# Proteins in a mitochondria-enriched fraction from wild-type mouse liver (female Skh-1 hairless mice) [1-226 of 1360]

Livers from adult female hairless mice of the Skh-1 background were homogenised, and a mitochondria-enriched pellet was collected by differential centrifugation. Proteins were separated on a gel, cut into two slices, digested with trypsin and quantified by label-free mass spectrometry. These wild-type animals served as the reference for mice with altered Nrf2 signalling.

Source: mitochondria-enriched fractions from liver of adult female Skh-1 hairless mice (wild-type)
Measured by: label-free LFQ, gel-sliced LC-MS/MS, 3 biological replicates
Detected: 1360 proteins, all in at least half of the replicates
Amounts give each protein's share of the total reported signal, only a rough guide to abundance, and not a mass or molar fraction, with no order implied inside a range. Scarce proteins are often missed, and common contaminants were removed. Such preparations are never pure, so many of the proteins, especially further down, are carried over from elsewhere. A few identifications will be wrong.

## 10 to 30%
Cps1 [Q8C196]: known location: mitochondrion and nucleus

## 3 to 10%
Cat [P24270]: known location: peroxisome

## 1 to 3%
Acaa1b [Q8VCH0]: known location: peroxisome
Acaa2 [Q8BWT1]: known location: mitochondrion
Acat1 [Q8QZT1]: known location: mitochondrion
Aldh2 [P47738]: known location: mitochondrion
Atp5f1a [Q03265]: known location: mitochondrion and cell membrane
Atp5f1b [P56480]: known location: mitochondrion
Dmgdh [Q9DBT9]: known location: mitochondrion
Glud1 [P26443]: known location: mitochondrion and endoplasmic reticulum
Got2 [P05202]: known location: mitochondrion and cell membrane
Hmgcs2 [P54869]: known location: mitochondrion
Hspd1 [P63038]: known location: mitochondrion
Otc [P11725]: known location: mitochondrion
Pc [Q05920]: known location: mitochondrion
Sardh [Q99LB7]: known location: mitochondrion
Uox [P25688]: known location: peroxisome and mitochondrion

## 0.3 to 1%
Abcd3 [P55096]: known location: peroxisome
Acadl [P51174]: known location: mitochondrion
Acadm [P45952]: known location: mitochondrion
Aco2 [Q99KI0]: known location: mitochondrion
Acox1 [Q9R0H0]: known location: peroxisome
Acsl1 [P41216]: known location: mitochondrion and peroxisome
Acsm1 [Q91VA0]: known location: mitochondrion
Aldh4a1 [Q8CHT0]: known location: mitochondrion
Aldh6a1 [Q9EQ20]: known location: mitochondrion
Bdh1 [Q80XN0]: known location: mitochondrion
Bphl [Q8R164]: known location: mitochondrion
Ces1d [Q8VCT4]: known location: endoplasmic reticulum and cytoplasm
Echs1 [Q8BH95]: known location: mitochondrion
Ehhadh [Q9DBM2]: known location: peroxisome
Ephx2 [P34914]: known location: cytoplasm and peroxisome
Etfa [Q99LC5]: known location: mitochondrion
Etfb [Q9DCW4]: known location: mitochondrion
Gcdh [Q60759]: known location: mitochondrion
Hacl1 [Q9QXE0]: known location: peroxisome
Hadh [Q61425]: known location: mitochondrion and nucleus
Hadha [Q8BMS1]: known location: mitochondrion
Hadhb [Q99JY0]: known location: mitochondrion and endoplasmic reticulum
Hsd17b4 [P51660]: known location: peroxisome
Hsp90b1 [P08113]: known location: endoplasmic reticulum and sarcoplasmic reticulum lumen
Hspa5 [P20029]: known location: endoplasmic reticulum and melanosome
Hspa9 [P38647]: known location: mitochondrion and nucleus
Maob [Q8BW75]: known location: mitochondrion
Mdh2 [P08249]: known location: mitochondrion
Nipsnap1 [O55125]: known location: mitochondrion
Oat [P29758]: known location: mitochondrion
P4hb [P09103]: known location: endoplasmic reticulum and melanosome
Pdia3 [P27773]: known location: endoplasmic reticulum and melanosome
Scp2 [P32020]: known location: cytoplasm and peroxisome
Sdha [Q8K2B3]: known location: mitochondrion
Slc25a13 [Q9QXX4]: known location: mitochondrion
Slc25a5 [P51881]: known location: mitochondrion and membrane
Tst [P52196]: known location: mitochondrion
Ugt1a9 [Q62452]: known location: endoplasmic reticulum

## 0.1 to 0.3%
Aass [Q99K67]: known location: mitochondrion
Abat [P61922]: known location: mitochondrion
Acaa1a [Q921H8]: known location: peroxisome
Acad11 [Q80XL6]: known location: peroxisome and mitochondrion
Acads [Q07417]: known location: mitochondrion
Acadvl [P50544]: known location: mitochondrion
Acox2 [Q9QXD1]: known location: peroxisome
Acsf2 [Q8VCW8]: known location: mitochondrion
Actg1 [P63260]: known location: cytoplasm and cytoskeleton
Agmat [A2AS89]: known location: mitochondrion
Agxt [O35423]: known location: peroxisome and mitochondrion
Agxt2 [Q3UEG6]: known location: mitochondrion
Aifm1 [Q9Z0X1]: known location: mitochondrion and cytoplasm
Ak2 [Q9WTP6]: known location: mitochondrion
Alb [P07724]: known location: secreted
Aldh1b1 [Q9CZS1]: known location: mitochondrion
Aldh3a2 [P47740]: known location: membrane and microsome membrane
Aldh7a1 [Q9DBF1]: known location: cytoplasm and cytosol
Atp5f1c [Q91VR2]: known location: mitochondrion
Atp5mf [P56135]: known location: mitochondrion
Atp5pb [Q9CQQ7]: known location: mitochondrion
Atp5pd [Q9DCX2]: known location: mitochondrion
Atp5po [Q9DB20]: known location: mitochondrion
Baat [Q91X34]: known location: cytoplasm and cytosol
Bckdha [P50136]: known location: mitochondrion
Bckdhb [Q6P3A8]: known location: mitochondrion
Calr [P14211]: known location: endoplasmic reticulum and cytoplasm
Ces1 [Q8VCC2]: known location: endoplasmic reticulum and cytoplasm
Ces1f [Q91WU0]: known location: lipid droplet and cytoplasm
Ces2a [Q8QZR3]: known location: microsome
Ces3a [Q63880]: known location: endoplasmic reticulum
Chdh [Q8BJ64]: known location: mitochondrion
Cox4i1 [P19783]: known location: mitochondrion
Cpt2 [P52825]: known location: mitochondrion
Cs [Q9CZU6]: known location: mitochondrion
Ctsd [P18242]: known location: lysosome and melanosome
Cyb5a [P56395]: known location: endoplasmic reticulum and microsome membrane
Cyb5b [Q9CQX2]: known location: mitochondrion
Cyb5r3 [Q9DCN2]: known location: endoplasmic reticulum and mitochondrion
Cycs [P62897]: known location: mitochondrion
Cyp27a1 [Q9DBG1]: known location: mitochondrion
Cyp2d26 [Q8CIM7]: known location: endoplasmic reticulum and microsome membrane
Cyp2e1 [Q05421]: known location: endoplasmic reticulum and microsome membrane
Cyp3a11 [Q64459]: known location: endoplasmic reticulum and microsome membrane
Dbt [P53395]: known location: mitochondrion
Decr1 [Q9CQ62]: known location: mitochondrion
Dhrs4 [Q99LB2]: known location: peroxisome
Dld [O08749]: known location: mitochondrion and nucleus
Eci1 [P42125]: known location: mitochondrion
Etfdh [Q921G7]: known location: mitochondrion
Fh [P97807]: known location: mitochondrion and cytoplasm
Fmo1 [P50285]: known location: endoplasmic reticulum
Fmo3 [P97501]: known location: microsome membrane and endoplasmic reticulum
Fmo5 [P97872]: known location: microsome membrane and endoplasmic reticulum
Ftl1 [P29391]: known location: cytoplasm and cytoplasmic vesicle
Gatd3 [Q9D172]: known location: mitochondrion
Gm4952 [Q5FW57]: known location: mitochondrion
Gpx1 [P11352]: known location: cytoplasm and mitochondrion
Gstk1 [Q9DCM2]: known location: mitochondrion
Hibadh [Q99L13]: known location: mitochondrion
Hmgcl [P38060]: known location: mitochondrion and peroxisome
Hoga1 [Q9DCU9]: known location: mitochondrion
Hsd17b10 [O08756]: known location: mitochondrion
Hspe1 [Q64433]: known location: mitochondrion
Idh2 [P54071]: known location: mitochondrion
Ivd [Q9JHI5]: known location: mitochondrion
Lonp1 [Q8CGK3]: known location: mitochondrion
Mccc2 [Q3ULD5]: known location: mitochondrion
Mgst1 [Q91VS7]: known location: endoplasmic reticulum and mitochondrion
Mpst [Q99J99]: known location: cytoplasm and mitochondrion
Mtarc1 [Q9CW42]: known location: mitochondrion and membrane
Mtarc2 [Q922Q1]: known location: mitochondrion and peroxisome
Mtco2 [P00405]: known location: mitochondrion
Mttp [O08601]: known location: endoplasmic reticulum and Golgi
Ndufs1 [Q91VD9]: known location: mitochondrion
Pecr [Q99MZ7]: known location: peroxisome
Phb1 [P67778]: known location: mitochondrion and nucleus
Phb2 [O35129]: known location: mitochondrion and cytoplasm
Pipox [Q9D826]: known location: peroxisome
Rpn1 [Q91YQ5]: known location: endoplasmic reticulum
Sdhb [Q9CQA3]: known location: mitochondrion
Shmt2 [Q9CZN7]: known location: mitochondrion and cytoplasm
Slc25a3 [Q8VEM8]: known location: mitochondrion
Slc27a5 [Q4LDG0]: known location: endoplasmic reticulum and microsome
Sod2 [P09671]: known location: mitochondrion
Sucla2 [Q9Z2I9]: known location: mitochondrion
Suclg1 [Q9WUM5]: known location: mitochondrion
Suclg2 [Q9Z2I8]: known location: mitochondrion
Suox [Q8R086]: known location: mitochondrion
Tf [Q921I1]: known location: secreted
Tufm [Q8BFR5]: known location: mitochondrion
Uqcrc1 [Q9CZ13]: known location: mitochondrion
Uqcrc2 [Q9DB77]: known location: mitochondrion
Vdac1 [Q60932]: known location: mitochondrion and cell membrane

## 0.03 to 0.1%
Aadac [Q99PG0]: known location: endoplasmic reticulum and microsome membrane
Acot3 [Q9QYR7]: known location: peroxisome
Acot4 [Q8BWN8]: known location: peroxisome
Acsm5 [Q8BGA8]: known location: mitochondrion
Ak3 [Q9WTP7]: known location: mitochondrion
Aldh5a1 [Q8BWF0]: known location: mitochondrion
Aldh9a1 [Q9JLJ2]: known location: cytoplasm and cytosol
Aldob [Q91Y97]: known location: cytoplasm and cytosol
Amacr [O09174]: known location: peroxisome and mitochondrion
Bhmt [O35490]: known location: cytoplasm and cytosol
C3 [P01027]: known location: secreted and cell surface
Ces2e [Q8BK48]: known location: microsome
Cisd1 [Q91WS0]: known location: mitochondrion
Coq8a [Q60936]: known location: mitochondrion
Cox5a [P12787]: known location: mitochondrion
Cox6a1 [P43024]: known location: mitochondrion
Cox6c [Q9CPQ1]: known location: mitochondrion
Cpox [P36552]: known location: mitochondrion
Cpt1a [P97742]: known location: mitochondrion
Ctsb [P10605]: known location: lysosome and melanosome
Cyp2c29 [Q64458]: known location: endoplasmic reticulum and microsome membrane
Cyp2c39 [P56656]: known location: endoplasmic reticulum and microsome membrane
Cyp2c40 [P56657]: known location: endoplasmic reticulum and microsome membrane
Cyp2c54 [Q6XVG2]: known location: endoplasmic reticulum and microsome membrane
Cyp2d10 [P24456]: known location: endoplasmic reticulum and microsome membrane
Ddost [O54734]: known location: endoplasmic reticulum
Dlst [Q9D2G2]: known location: mitochondrion and nucleus
Ech1 [O35459]: known location: mitochondrion and peroxisome
Eci2 [Q9WUR2]: known location: mitochondrion and peroxisome
Ephx1 [Q9D379]: known location: microsome membrane and endoplasmic reticulum
Gcat [O88986]: known location: mitochondrion and nucleus
Gldc [Q91W43]: known location: mitochondrion
Glyat [Q91XE0]: known location: mitochondrion
Gpd2 [Q64521]: known location: mitochondrion
Gulo [P58710]: known location: microsome membrane and endoplasmic reticulum
Hao1 [Q9WU19]: known location: peroxisome
Hao2 [Q9NYQ2]: known location: peroxisome
Hibch [Q8QZS1]: known location: mitochondrion
Hsd11b1 [P50172]: known location: endoplasmic reticulum
Idh1 [O88844]: known location: cytoplasm and cytosol
Lrpprc [Q6PB66]: known location: mitochondrion and nucleus
Mmut [P16332]: known location: mitochondrion and cytoplasm
Mtatp8 [P03930]: known location: mitochondrion
Myh9 [Q8VDD5]: known location: cytoplasm and cytoskeleton
Nadk2 [Q8C5H8]: known location: mitochondrion
Ndufa10 [Q99LC3]: known location: mitochondrion
Ndufa4 [Q62425]: known location: mitochondrion
Ndufa9 [Q9DC69]: known location: mitochondrion
Ndufv1 [Q91YT0]: known location: mitochondrion
Nnt [Q61941]: known location: mitochondrion
Nudt12 [Q9DCN1]: known location: cytoplasm and peroxisome
Nudt7 [Q99P30]: known location: peroxisome
Ogdh [Q60597]: known location: mitochondrion and nucleus
Pcca [Q91ZA3]: known location: mitochondrion
Pccb [Q99MN9]: known location: mitochondrion
Pdia4 [P08003]: known location: endoplasmic reticulum and melanosome
Pdia6 [Q922R8]: known location: endoplasmic reticulum and cell membrane
Pgrmc1 [O55022]: known location: microsome membrane and endoplasmic reticulum
Pon1 [P52430]: known location: secreted and extracellular space
Por [P37040]: known location: endoplasmic reticulum
Ppib [P24369]: known location: endoplasmic reticulum and melanosome
Prdx3 [P20108]: known location: mitochondrion and cytoplasm
Prdx5 [P99029]: known location: mitochondrion and cytoplasm
Prodh [Q9WU79]: known location: mitochondrion
Pxmp2 [Q5D073]
Rpl4 [Q9D8E6]: known location: cytoplasm
Rrbp1 [Q99PL5]: known location: endoplasmic reticulum
Sfxn1 [Q99JR1]: known location: mitochondrion
Slc25a10 [Q9QZD8]: known location: mitochondrion
Slc25a20 [Q9Z2Z6]: known location: mitochondrion
Slc25a22 [Q9D6M3]: known location: mitochondrion
Slc27a2 [O35488]: known location: endoplasmic reticulum and peroxisome
Trap1 [Q9CQN1]: known location: mitochondrion
Ugt1a1 [Q63886]: known location: endoplasmic reticulum
Ugt2b1 [Q8R084]
Ugt2b17 [P17717]: known location: endoplasmic reticulum
Urah [Q9CRB3]: known location: peroxisome

The urea-cycle enzymes carbamoyl-phosphate synthase 1 and ornithine transcarbamylase rank near the top, as do enzymes of fatty acid oxidation and ketogenesis (Hmgcs2, Acaa2), which is typical of hepatocyte mitochondria. The pellet is a crude enrichment rather than pure mitochondria: peroxisomal proteins (catalase, uricase, Ehhadh, Acox1) and endoplasmic reticulum proteins (protein disulfide-isomerase, BiP, UDP-glucuronosyltransferases, carboxylesterase Ces1d) are also abundant.